# Biosynthetic arginine decarboxylase (speA) in Pseudomonas aeruginosa

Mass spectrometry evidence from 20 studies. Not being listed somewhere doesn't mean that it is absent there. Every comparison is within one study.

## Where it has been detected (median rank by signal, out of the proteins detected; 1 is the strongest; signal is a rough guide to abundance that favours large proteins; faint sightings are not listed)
  cultured cells (Pseudomonas aeruginosa with Pseudomonas phage WCHPA-P1); rank 210 of 3400 (1 study)
  cultured cells (Pseudomonas aeruginosa with Pseudomonas phage phiKZ); rank 400 of 3000 (2 studies, 400 to 410)
  cultured cells; rank 600 of 2500 (18 studies, middle half 360 to 730)
  pellicle biofilm; rank 630 of 1800 (1 study)
  intracellular in epithelial cells (Pseudomonas aeruginosa with Homo sapiens); rank 1700 of 4200 (1 study)

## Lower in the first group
  Pseudomonas aeruginosa UCBPP-PA14 cells in MOPS minimal medium; nutrient-replete growth vs 48 h nitrogen starvation: 1.6x (n=4)